# Aspartokinase (lysC), Pseudomonas aeruginosa

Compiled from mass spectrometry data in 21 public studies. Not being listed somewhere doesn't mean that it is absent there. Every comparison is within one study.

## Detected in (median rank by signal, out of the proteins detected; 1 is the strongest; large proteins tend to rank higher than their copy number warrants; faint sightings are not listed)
- cultured cells (Pseudomonas aeruginosa with Pseudomonas phage WCHPA-P1) — #77 of 3400 (1 study)
- cultured cells (Pseudomonas aeruginosa with Pseudomonas phage phiKZ) — #150 of 3000 (2 studies, 130 to 180)
- intracellular in epithelial cells (Pseudomonas aeruginosa with Homo sapiens) — #320 of 4200 (1 study)
- cultured cells — #320 of 2500 (16 studies, middle half 210 to 420)
- cultured cells (Pseudomonas aeruginosa with Achromobacter xylosoxidans) — #380 of 840 (1 study)

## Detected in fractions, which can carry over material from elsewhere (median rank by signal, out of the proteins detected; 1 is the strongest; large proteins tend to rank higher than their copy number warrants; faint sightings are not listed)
- cultured cells, cell surface — #130 of 930 (1 study)
- cultured cells, soluble fraction — #270 of 2200 (1 study)
- cultured cells, membranes — #570 of 3600 (1 study)

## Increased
- nutrient-replete growth vs 48 h nitrogen starvation, in Pseudomonas aeruginosa UCBPP-PA14 cells in MOPS minimal medium: 3.6-fold (n=4)

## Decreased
- carbenicillin (4 h) vs untreated 4 h control, in Pseudomonas aeruginosa clinical isolate LESB58 grown in cation-adjusted Mueller-Hinton broth: 1.5-fold (n=4)